# PF3D7_1130000 (Phosphoacetylglucosamine mutase, putative) in Plasmodium falciparum

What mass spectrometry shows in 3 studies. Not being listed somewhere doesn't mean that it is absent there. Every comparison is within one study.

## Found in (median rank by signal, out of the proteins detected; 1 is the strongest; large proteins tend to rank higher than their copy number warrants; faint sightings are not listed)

* cultured cells; rank 1600 of 4100 (1 study)
* stage V gametocytes; rank 1500 of 2300 (1 study)
* asexual blood stage (Plasmodium falciparum with Homo sapiens); rank 3900 of 5900 (1 study)

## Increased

* Plasmodium falciparum parasites in cultured human red blood cells, whole cell lysate; GID2 knockout vs wild type: 1.5x (n=5)